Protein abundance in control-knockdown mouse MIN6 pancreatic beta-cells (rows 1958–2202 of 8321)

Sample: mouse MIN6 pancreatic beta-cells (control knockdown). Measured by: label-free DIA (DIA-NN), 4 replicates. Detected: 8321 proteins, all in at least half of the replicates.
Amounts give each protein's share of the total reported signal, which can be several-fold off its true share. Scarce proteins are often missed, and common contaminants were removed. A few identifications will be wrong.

gene	accession	protein	abundance (ppm)
Scrn1	Q9CZC8	Secernin-1	100
Twf1	Q91YR1	Twinfilin-1	100
Eef1akmt1	Q9CY45	EEF1A lysine methyltransferase 1	100
Cops5	O35864	COP9 signalosome complex subunit 5	100
Prxl2a	Q9CYH2	Peroxiredoxin-like 2A	100
Fam120c	Q8C3F2	Constitutive coactivator of PPAR-gamma-like protein 2	100
Cmbl	Q8R1G2	Carboxymethylenebutenolidase homolog	100
Purb	O35295	Transcriptional regulator protein Pur-beta	100
Eif3e	P60229	Eukaryotic translation initiation factor 3 subunit E	100
Pdpk1	Q9Z2A0	3-phosphoinositide-dependent protein kinase 1	100
Commd3	Q63829	COMM domain-containing protein 3	100
Acap2	Q6ZQK5	Arf-GAP with coiled-coil, ANK repeat and PH domain-containing protein 2	100
Mdc1	Q5PSV9	Mediator of DNA damage checkpoint protein 1	100
Stx16	Q8BVI5	Syntaxin-16	100
Pibf1	E9Q6K3	Progesterone immunomodulatory binding factor 1	100
Heatr6	Q6P1G0	HEAT repeat-containing protein 6	100
Grtp1	Q9D3N8	Growth hormone-regulated TBC protein 1	100
Acsl3	Q9CZW4	Fatty acid CoA ligase Acsl3	100
Gphn	A0JNY3	Gephyrin	100
Sirt5	Q8K2C6	NAD-dependent protein deacylase sirtuin-5, mitochondrial	100
Mrpl21	Q9D1N9	Large ribosomal subunit protein bL21m	100
Cep78	Q6IRU7	Centrosomal protein of 78 kDa	100
Psmd5	Q8BJY1	26S proteasome non-ATPase regulatory subunit 5	100
Alyref	O08583	THO complex subunit 4	100
Ugt1a9	Q62452	UDP-glucuronosyltransferase 1A9	100
Map9	Q3TRR0	Microtubule-associated protein 9	100
Fam83g	Q5SWY7	Protein FAM83G	99
Smc3	Q9CW03	Structural maintenance of chromosomes protein 3	99
Csnk1g1	Q8BTH8	Casein kinase I isoform gamma-1	99
Ppp1cc	P63087	Serine/threonine-protein phosphatase PP1-gamma catalytic subunit	99
Got1	P05201	Aspartate aminotransferase, cytoplasmic	99
Lyst	G5E8Q0	Lysosomal trafficking regulator	99
Slc25a22	Q9D6M3	Mitochondrial glutamate carrier 1	99
Eif4g2	F7CBP1	Eukaryotic translation initiation factor 4 gamma 2	99
Carhsp1	Q9CR86	Calcium-regulated heat stable protein 1	99
Mrpl9	Q99N94	Large ribosomal subunit protein bL9m	99
Baz2b	A2AUY4	Bromodomain adjacent to zinc finger domain protein 2B	99
Psmd3	P14685	26S proteasome non-ATPase regulatory subunit 3	99
Jagn1	Q5XKN4	Protein jagunal homolog 1	99
Napepld	Q8BH82	N-acyl-phosphatidylethanolamine-hydrolyzing phospholipase D	99
Kansl1	Q80TG1	KAT8 regulatory NSL complex subunit 1	99
Tmem201	A2A8U2	Transmembrane protein 201	99
Slitrk6	Q8C110	SLIT and NTRK-like protein 6	99
Eps8	Q08509	Epidermal growth factor receptor kinase substrate 8	99
Slc35b1	P97858	Solute carrier family 35 member B1	98
Mtmr1	Q9Z2C4	Phosphatidylinositol-3-phosphate phosphatase MTMR1	98
Cstf1	Q99LC2	Cleavage stimulation factor subunit 1	98
Ndufb3	Q9CQZ6	NADH dehydrogenase [ubiquinone] 1 beta subcomplex subunit 3	98
Mtx1	P47802	Metaxin-1	98
Agap3	Q8VHH5	Arf-GAP with GTPase, ANK repeat and PH domain-containing protein 3	98
Amdhd2	Q8JZV7	N-acetylglucosamine-6-phosphate deacetylase	98
Desi1	Q9CQT7	Desumoylating isopeptidase 1	98
Txnl1	Q8CDN6	Thioredoxin-like protein 1	98
Slc27a4	Q91VE0	Long-chain fatty acid transport protein 4	98
Sh3gl1	Q62419	Endophilin-A2	98
Lsr	Q99KG5	Lipolysis-stimulated lipoprotein receptor	98
Mettl13	Q91YR5	eEF1A lysine and N-terminal methyltransferase	98
Akr1c13	Q8VC28	Aldo-keto reductase family 1 member C13	98
Nlrx1	Q3TL44	NLR family member X1	98
Gga3	Q8BMI3	ADP-ribosylation factor-binding protein GGA3	98
Dlg1	Q811D0	Disks large homolog 1	98
Arfgef3	Q3UGY8	Brefeldin A-inhibited guanine nucleotide-exchange protein 3	98
Ppp4c	P97470	Serine/threonine-protein phosphatase 4 catalytic subunit	97
Dync1i2	Q3TPJ8	Cytoplasmic dynein 1 intermediate chain 2	97
Tram1	Q91V04	Translocating chain-associated membrane protein 1	97
Atp2b4	Q6Q477	Plasma membrane calcium-transporting ATPase 4	97
Cdc5l	Q6A068	Cell division cycle 5-like protein	97
Man1a2	P39098	Mannosyl-oligosaccharide 1,2-alpha-mannosidase IB	97
Dtymk	P97930	Thymidylate kinase	97
Sil1	Q9EPK6	Nucleotide exchange factor SIL1	97
Eif2s1	Q6ZWX6	Eukaryotic translation initiation factor 2 subunit 1	97
Stx18	Q8VDS8	Syntaxin-18	97
Smpd3	Q9JJY3	Sphingomyelin phosphodiesterase 3	97
Dync2h1	Q45VK7	Cytoplasmic dynein 2 heavy chain 1	97
Hpse	Q6YGZ1	Heparanase	97
Slc29a1	Q9JIM1	Equilibrative nucleoside transporter 1	97
Psmc5	P62196	26S proteasome regulatory subunit 8	97
Akap8l	Q9R0L7	A-kinase anchor protein 8-like	97
Nup210	Q9QY81	Nuclear pore membrane glycoprotein 210	97
Fanci	Q8K368	Fanconi anemia group I protein homolog	97
Dpp3	Q99KK7	Dipeptidyl peptidase 3	97
Xpo1	Q6P5F9	Exportin-1	97
Idi1	P58044	Isopentenyl-diphosphate Delta-isomerase 1	97
Exoc7	O35250	Exocyst complex component 7	97
Ncoa5	Q91W39	Nuclear receptor coactivator 5	97
Vps13a	Q5H8C4	Intermembrane lipid transfer protein VPS13A	96
Cyp7b1	Q60991	Cytochrome P450 7B1	96
Dgkh	D3YXJ0	Diacylglycerol kinase eta	96
Sts	P50427	Steryl-sulfatase	96
Rbm22	Q8BHS3	Pre-mRNA-splicing factor RBM22	96
Ola1	Q9CZ30	Obg-like ATPase 1	96
Uprt	B1AVZ0	Uracil phosphoribosyltransferase homolog	96
Guk1	Q64520	Guanylate kinase	96
Myh10	Q61879	Myosin-10	96
Clpx	Q9JHS4	ATP-dependent clpX-like chaperone, mitochondrial	96
Mpp1	P70290	55 kDa erythrocyte membrane protein	96
Stmn3	O70166	Stathmin-3	96
Atp1b3	P97370	Sodium/potassium-transporting ATPase subunit beta-3	96
Pde3b	Q61409	cGMP-inhibited 3',5'-cyclic phosphodiesterase 3B	96
Syt5	Q9R0N5	Synaptotagmin-5	96
Mapk1	P63085	Mitogen-activated protein kinase 1	96
Igfals	P70389	Insulin-like growth factor-binding protein complex acid labile subunit	96
Rapgef4	Q9EQZ6	Rap guanine nucleotide exchange factor 4	96
Sf1	D3YZC9	Splicing factor 1	96
Adsl	P54822	Adenylosuccinate lyase	96
Pbdc1	Q9D0B6	Protein PBDC1	95
Rps5	P97461	Small ribosomal subunit protein uS7	95
Nacc1	Q7TSZ8	Nucleus accumbens-associated protein 1	95
Gpatch1	Q9DBM1	G patch domain-containing protein 1	95
Tomm70	Q9CZW5	Mitochondrial import receptor subunit TOM70	95
Urm1	Q9D2P4	Ubiquitin-related modifier 1	95
Znf516	Q7TSH3	Zinc finger protein 516	95
Gemin5	Q8BX17	Gem-associated protein 5	95
Baiap2	B1AZ46	BAR/IMD domain-containing adapter protein 2	95
Arvcf	P98203	Splicing regulator ARVCF	95
Bag6	Q9Z1R2	Large proline-rich protein BAG6	95
Pgp	Q8CHP8	Glycerol-3-phosphate phosphatase	95
Psmd6	Q99JI4	26S proteasome non-ATPase regulatory subunit 6	95
Rps6ka2	A0AAQ4VMY5	Ribosomal protein S6 kinase	95
Coa7	Q921H9	Cytochrome c oxidase assembly factor 7	95
Pls3	B1AX58	Plastin-3	95
Yif1a	Q91XB7	Protein YIF1A	95
Haus1	Q8BHX1	HAUS augmin-like complex subunit 1	95
Tkfc	Q8VC30	Triokinase/FMN cyclase	95
Nmt2	O70311	Glycylpeptide N-tetradecanoyltransferase 2	95
Gcdh	Q60759	Glutaryl-CoA dehydrogenase, mitochondrial	94
Mtpn	P62774	Myotrophin	94
Aars1	Q8BGQ7	Alanine--tRNA ligase, cytoplasmic	94
Igfbp4	P47879	Insulin-like growth factor-binding protein 4	94
Tmx3	Q8BXZ1	Protein disulfide-isomerase TMX3	94
Isoc1	Q91V64	Isochorismatase domain-containing protein 1	94
Sdhc	Q9CZB0	Succinate dehydrogenase cytochrome b560 subunit, mitochondrial	94
Mfsd5	Q921Y4	Molybdate-anion transporter	94
Ern1	Q9EQY0	Serine/threonine-protein kinase/endoribonuclease IRE1	94
Tpd52l2	Q9CYZ2	Tumor protein D54	94
Tsg101	Q61187	Tumor susceptibility gene 101 protein	94
Dis3	Q9CSH3	Exosome complex exonuclease RRP44	94
Ktn1	F8VQC7	Kinectin 1	94
Gbf1	Q6DFZ1	Golgi-specific brefeldin A-resistance guanine nucleotide exchange factor 1	94
Nup153	E9Q3G8	Nuclear pore complex protein Nup153	94
Rmnd1	Q8CI78	Required for meiotic nuclear division protein 1 homolog	93
Akr1b1	P45376	Aldo-keto reductase family 1 member B1	93
Vamp7	P70280	Vesicle-associated membrane protein 7	93
Arfip2	Q8K221	Arfaptin-2	93
Stard7	Q8R1R3	StAR-related lipid transfer protein 7, mitochondrial	93
Prpf40a	Q9R1C7	Pre-mRNA-processing factor 40 homolog A	93
Gtf3c5	Q8R2T8	General transcription factor 3C polypeptide 5	93
Neu1	O35657	Sialidase-1	93
Commd5	Q8R395	COMM domain-containing protein 5	93
Iars2	Q8BIJ6	Isoleucine--tRNA ligase, mitochondrial	93
Scyl2	Q8CFE4	SCY1-like protein 2	93
Immp1l	Q9CQU8	Mitochondrial inner membrane protease subunit 1	93
Abhd12	Q99LR1	Lysophosphatidylserine lipase ABHD12	93
Abcb10	Q9JI39	ATP-binding cassette sub-family B member 10, mitochondrial	93
Pitpnm1	O35954	Membrane-associated phosphatidylinositol transfer protein 1	93
Tmem106b	Q80X71	Transmembrane protein 106B	93
Tex30	Q3TUU5	Testis-expressed protein 30	93
Epm2aip1	Q8VEH5	EPM2A-interacting protein 1	93
Nsfl1c	Q9CZ44	NSFL1 cofactor p47	93
Abca5	Q8K448	Cholesterol transporter ABCA5	93
Ctc1	Q5SUQ9	CST complex subunit CTC1	92
Htatsf1	Q8BGC0	17S U2 SnRNP complex component HTATSF1	92
Pgls	Q9CQ60	6-phosphogluconolactonase	92
Rmdn3	Q3UJU9	Regulator of microtubule dynamics protein 3	92
Rufy3	Q9D394	Protein RUFY3	92
Selenom	Q8VHC3	Selenoprotein M	92
Septin5	Q9Z2Q6	Septin-5	92
Rida	P52760	2-iminobutanoate/2-iminopropanoate deaminase	92
Atad1	Q9D5T0	Outer mitochondrial transmembrane helix translocase	92
Cdk9	Q99J95	Cyclin-dependent kinase 9	92
Rcc2	Q8BK67	Protein RCC2	92
Ociad1	Q9CRD0	OCIA domain-containing protein 1	92
Igf1r	Q60751	Insulin-like growth factor 1 receptor	91
Csnk2a2	O54833	Casein kinase II subunit alpha'	91
Klc2	D3YXZ3	Kinesin light chain	91
Itpa	Q9D892	Inosine triphosphate pyrophosphatase	91
Ndufaf2	Q59J78	NADH dehydrogenase [ubiquinone] 1 alpha subcomplex assembly factor 2	91
Pclo	Q9QYX7	Protein piccolo	91
Tomm22	Q9CPQ3	Mitochondrial import receptor subunit TOM22 homolog	91
Mcrip1	Q3UGS4	Mapk-regulated corepressor-interacting protein 1	91
Ush1c	Q9ES64	Harmonin	91
Armcx1	Q9CX83	Armadillo repeat-containing X-linked protein 1	91
Rbm26	Q6NZN0	RNA-binding protein 26	91
Dnajc16	Q80TN4	DnaJ homolog subfamily C member 16	91
Tollip	Q9QZ06	Toll-interacting protein	91
Dbnl	Q62418	Drebrin-like protein	91
Cyfip2	Q5SQX6	Cytoplasmic FMR1-interacting protein 2	91
Nup155	Q99P88	Nuclear pore complex protein Nup155	91
Dock5	B2RY04	Dedicator of cytokinesis protein 5	91
Pcmt1	E0CYV0	Protein-L-isoaspartate O-methyltransferase	91
Pdcd6ip	Q9WU78	Programmed cell death 6-interacting protein	91
Dcaf8	Q8N7N5	DDB1- and CUL4-associated factor 8	91
Arf4	P61750	ADP-ribosylation factor 4	91
Prmt6	Q6NZB1	Protein arginine N-methyltransferase 6	91
Tyms	P07607	Thymidylate synthase	90
Rbbp9	O88851	Serine hydrolase RBBP9	90
Tmem198	Q8BG75	Transmembrane protein 198	90
Hps4	Q99KG7	BLOC-3 complex member HPS4	90
Reep4	Q8K072	Receptor expression-enhancing protein 4	90
Qpctl	Q8BH73	Glutaminyl-peptide cyclotransferase-like protein	90
Eif3l	Q8QZY1	Eukaryotic translation initiation factor 3 subunit L	90
Cenpv	Q9CXS4	Centromere protein V	90
Ppt2	O35448	Lysosomal thioesterase PPT2	90
Pi4k2b	Q8CBQ5	Phosphatidylinositol 4-kinase type 2-beta	90
Nf2	P46662	Merlin	90
Abcc5	Q9R1X5	ATP-binding cassette sub-family C member 5	90
Nploc4	A0A991EQV5	NPL4 homolog, ubiquitin recognition factor	90
Fam114a1	Q9D281	Protein Noxp20	90
Glul	P15105	Glutamine synthetase	90
Prrc1	Q3UPH1	Protein PRRC1	90
Mrpl15	Q9CPR5	Large ribosomal subunit protein uL15m	89
Sytl5	Q80T23	Synaptotagmin-like protein 5	89
Dmxl2	Q8BPN8	DmX-like protein 2	89
Selenot	P62342	Thioredoxin reductase-like selenoprotein T	89
Asl	Q91YI0	Argininosuccinate lyase	89
Golga5	Q9QYE6	Golgin subfamily A member 5	89
Srbd1	Q497V5	S1 RNA-binding domain-containing protein 1	89
Nsmce1	Q9D720	Non-structural maintenance of chromosomes element 1 homolog	89
Isca2	Q9DCB8	Iron-sulfur cluster assembly 2 homolog, mitochondrial	89
Camk2b	Q5SVI1	calcium/calmodulin-dependent protein kinase	89
Acot13	Q9CQR4	Acyl-coenzyme A thioesterase 13	89
Coro1b	Q9WUM3	Coronin-1B	89
Bacc1	Q9DCT6	BPTF-associated chromatin complex component 1	89
Dynlrb1	P62627	Dynein light chain roadblock-type 1	89
Golga3	A0A0R4J1H6	Golgin A3	89
Snx3	O70492	Sorting nexin-3	89
Pdcd7	Q3U2X6	Programmed cell death 7	89
Abcf1	Q6P542	ATP-binding cassette sub-family F member 1	89
Ppox	P51175	Protoporphyrinogen oxidase	89
Atic	Q9CWJ9	Bifunctional purine biosynthesis protein ATIC	89
Flot1	O08917	Flotillin-1	89
Cyth2	P63034	Cytohesin-2	89
Sart3	Q9JLI8	Spliceosome associated factor 3, U4/U6 recycling protein	88
Pdcd11	Q6NS46	Protein RRP5 homolog	88
Mri1	Q9CQT1	Methylthioribose-1-phosphate isomerase	88
Mat2b	Q99LB6	Methionine adenosyltransferase 2 subunit beta	88
Cmpk2	Q3U5Q7	UMP-CMP kinase 2, mitochondrial	88
Fars2	Q99M01	Phenylalanine--tRNA ligase, mitochondrial	88
Slc30a7	Q9JKN1	Zinc transporter 7	88
Fads2	Q9Z0R9	Acyl-CoA 6-desaturase	88
Ttll12	Q3UDE2	Tubulin--tyrosine ligase-like protein 12	88
Csrp1	P97315	Cysteine and glycine-rich protein 1	88
Ranbp3	Q9CT10	Ran-binding protein 3	88
Vps26a	P40336	Vacuolar protein sorting-associated protein 26A	88
Rrs1	Q9CYH6	Ribosome biogenesis regulatory protein homolog	88